## mshD, Mycothiol acetyltransferase, Streptomyces coelicolor

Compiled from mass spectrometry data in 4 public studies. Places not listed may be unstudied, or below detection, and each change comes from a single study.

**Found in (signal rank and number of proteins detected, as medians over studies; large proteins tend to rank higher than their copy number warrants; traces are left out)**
cultured cells [#1000 of 1900 (4 studies, 550 to 1100)]

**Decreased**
mycelium of Streptomyces coelicolor M1152 from batch fermentations; 65 h vs 33 h after inoculation (after vs before phosphate depletion): 1.7x (n=3)
Streptomyces coelicolor colonies grown on SFM agar; strain 9H1A vs wild type: 1.6x (n=3)